## Saccharomyces cerevisiae ENO1, Enolase 1

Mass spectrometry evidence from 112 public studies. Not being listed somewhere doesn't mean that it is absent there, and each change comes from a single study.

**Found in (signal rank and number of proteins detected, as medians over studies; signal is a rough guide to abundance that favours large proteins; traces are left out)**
  yeast bread (Triticum aestivum with Saccharomyces cerevisiae)	rank 15 of 1400 (1 study)
  colonies	rank 26 of 2500 (1 study)
  meiotic cells	rank 28 of 2600 (1 study)
  cultured cells	rank 58 of 2600 (91 studies, middle half 14 to 140)

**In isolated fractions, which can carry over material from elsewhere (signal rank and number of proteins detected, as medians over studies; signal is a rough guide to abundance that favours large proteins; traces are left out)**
  cultured cells, vacuoles	rank 82 of 1600 (4 studies, 45 to 400)
  cultured cells, soluble fraction	rank 120 of 2200 (4 studies, 55 to 150)
  cultured cells, cytosol	rank 150 of 2600 (1 study)
  cultured cells, mitochondria	rank 180 of 2900 (4 studies, 26 to 670)
  cultured cells, nucleus	rank 200 of 3400 (1 study)
  cultured cells, monosome fraction F1	rank 170 of 1000 (1 study)
  cultured cells, polysome fraction F2 (disomes)	rank 180 of 920 (1 study)
  cultured cells, polysome fraction F4	rank 180 of 810 (1 study)
  cultured cells, polysome fraction F3	rank 180 of 840 (1 study)
  cultured cells, 24,000 g pellet	rank 380 of 3400 (1 study)
  cultured cells, 12,000 g pellet	rank 400 of 3600 (1 study)
  cultured cells, heavy polysome fraction F5	rank 170 of 680 (1 study)
  cultured cells, insoluble fraction	rank 400 of 3000 (2 studies, 290 to 500)
  cultured cells, 3,000 g pellet	rank 480 of 3900 (1 study)
  cultured cells, 1,000 g pellet	rank 500 of 3900 (1 study)
  cultured cells, 6,000 g pellet	rank 520 of 4000 (1 study)
  cultured cells, chromatin	rank 770 of 4300 (2 studies, 650 to 890)
  cultured cells, 78,000 g pellet	rank 740 of 2800 (1 study)

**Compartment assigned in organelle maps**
  cytosol	yeast cells

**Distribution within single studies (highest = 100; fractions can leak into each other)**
  fractions of cultured cells: whole 100, crude membranes 11, ER membranes, Rtn1 immunoisolation 8, carbonate-washed membranes 8
  fractions of cultured cells: 50 kDa filter retentate 100, 100 kDa filter retentate 92, 30 kDa filter retentate 14
  fractions of cultured cells: cytosol 100, 3,000 g pellet 25, 1,000 g pellet 23, 24,000 g pellet 21, down to 78,000 g pellet 7

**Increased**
  24 h vs start of fermentation — Saccharomyces cerevisiae yeast cells in beer fermentation — 1.8-fold (n=2)
  tunicamycin (4 h) vs untreated — wild-type Saccharomyces cerevisiae cells grown in SCD medium — 4.5-fold (n=4)
  rpn4 deletion vs wild type, both untreated — wild-type Saccharomyces cerevisiae cells grown in SCD medium — 2.3-fold (n=4)
  tunicamycin (4 h) vs untreated, in rpn4 deletion cells — wild-type Saccharomyces cerevisiae cells grown in SCD medium — 1.9-fold (n=4)
  ups1Δ vs wild type — Saccharomyces cerevisiae cells grown in synthetic complete glucose medium — 2.6-fold (n=4)
  42 °C for 60 min vs 25 °C, wild type — Saccharomyces cerevisiae cells — 2.4-fold (n=3)
  37 °C for 60 min vs 25 °C, wild type — Saccharomyces cerevisiae cells — 2.2-fold (n=3)
  42 °C for 60 min vs 25 °C, Hsf1-depleted Msn2/4-deleted cells — Saccharomyces cerevisiae cells — 4.3-fold (n=3)
  37 °C for 60 min vs 25 °C, Hsf1-depleted Msn2/4-deleted cells — Saccharomyces cerevisiae cells — 1.7-fold (n=3); this study has 2 more such comparisons
  4 h at 37 °C vs 25 °C, wild type — BY4741 yeast cells grown in glycerol medium — 2.1-fold (n=4)
  41°C for 4 h vs 25°C, in wild-type — Saccharomyces cerevisiae BY4741 cells grown in YPD — 2.2-fold (n=3)
  heat stress (39 C) vs unstressed — formaldehyde cross-linked total lysate (low-speed clarified) of Saccharomyces cerevisiae cells expressing Myc-tagged Tpk3 — 2-fold (n=3)
  desiccated and rehydrated soluble fraction vs total lysate — clarified lysate of Saccharomyces cerevisiae BY4742 cells from log-phase culture — 1.9-fold (n=3)
  8 mM DTT (2 h) vs untreated — whole-cell homogenate of Saccharomyces cerevisiae (strain SSY122) cells grown in SCD medium — 2.4-fold (n=3)
  2 ug/ml tunicamycin (3 h) vs untreated — whole-cell homogenate of Saccharomyces cerevisiae (strain SSY122) cells grown in SCD medium — 3.5-fold (n=3)
  ethanol vs glucose as carbon source, wild type — Saccharomyces cerevisiae cells — 3.6-fold (n=4)
  prior heat shock vs no heat shock, 1 h glucose starvation — haploid Saccharomyces cerevisiae cells grown in SCD medium — 2.6-fold (n=4)
  37 °C vs 23 °C in wild type — mitochondria isolated from Saccharomyces cerevisiae YPH499 cells — 2.1-fold (n=4)

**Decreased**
  psr1 psr2 double deletion vs wild type — Saccharomyces cerevisiae P1 strain colonies grown 4 days on GMA medium — 1.5-fold (n=3)
  nitrogen limitation (C/N 30) vs carbon limitation — Saccharomyces cerevisiae chemostat cultures at dilution rate 0.2 per hour — 1.6-fold (n=2)
  Hsf1 depletion with Msn2/Msn4 deletion vs wild type, at 42 °C for 60 min — Saccharomyces cerevisiae cells — 2.4-fold (n=3)
  Hsf1 depletion with Msn2/Msn4 deletion vs control strain, at 42 °C for 30 min — Saccharomyces cerevisiae anchor-away strain cells — 1.8-fold (n=3)
  2 h recovery vs YPE growth, wild type — Saccharomyces cerevisiae cells — 2-fold (n=3)
  spe1 deletion vs wild type, both under 6 h nitrogen starvation — Saccharomyces cerevisiae BY4741 yeast cells — 1.5-fold (n=4)
  tif51A-3 eIF5A mutant vs wild-type, both at 25°C — Saccharomyces cerevisiae BY4741 cells grown in YPD — 3.1-fold (n=3)
  oleate vs glucose as carbon source — whole cells of Saccharomyces cerevisiae strain BY4741 — 1.7-fold (n=4)

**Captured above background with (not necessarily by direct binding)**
  HA-PUB1 mutant N pull-down vs background control pull-down — anti-HA pull-downs from Saccharomyces cerevisiae cell lysates — 6.9-fold (n=5)
  His-Hsc82 pull-down vs untagged strain pull-down — cobalt-affinity pull-downs from UV-irradiated Saccharomyces cerevisiae W303 cells — 2.8-fold (n=3)
  His-Hsp90-Bpa pull-down vs untagged strain pull-down — cobalt-affinity pull-downs from UV-irradiated Saccharomyces cerevisiae W303 cells — 3.4-fold (n=3)

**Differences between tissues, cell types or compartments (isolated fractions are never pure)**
  pellet vs supernatant fraction, unstressed — high-speed sedimentation fractions of cross-linked lysate of Saccharomyces cerevisiae cells expressing Myc-tagged Tpk3 — 12-fold lower (n=3)
  Elo3-isolated ER membranes vs whole cell lysate — Saccharomyces cerevisiae cells expressing Elo3 bait grown in SCD complete medium — 6.7-fold lower (n=3)
  Rtn1-isolated ER membranes vs whole cell lysate — Saccharomyces cerevisiae cells expressing Rtn1 bait grown in SCD complete medium — 7.5-fold lower (n=3)

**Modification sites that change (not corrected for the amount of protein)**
  S14 phosphorylation (P00924): 8 days of starvation vs exponential growth, both untreated — Saccharomyces cerevisiae cells grown in SD medium — quantified only in day 8 untreated (n=3)
  S188 phosphorylation (P00924): 8 days of starvation vs exponential growth, both untreated — Saccharomyces cerevisiae cells grown in SD medium — 1.9-fold lower (n=3)
  S196 phosphorylation (P00924): 8 days of starvation vs exponential growth, both untreated — Saccharomyces cerevisiae cells grown in SD medium — quantified only in day 8 untreated (n=3)
  S251 phosphorylation (P00924): 8 days of starvation vs exponential growth, both untreated — Saccharomyces cerevisiae cells grown in SD medium — quantified only in day 8 untreated (n=3)
  S37 phosphorylation (P00924): 8 days of starvation vs exponential growth, both untreated — Saccharomyces cerevisiae cells grown in SD medium — quantified only in day 8 untreated (n=3)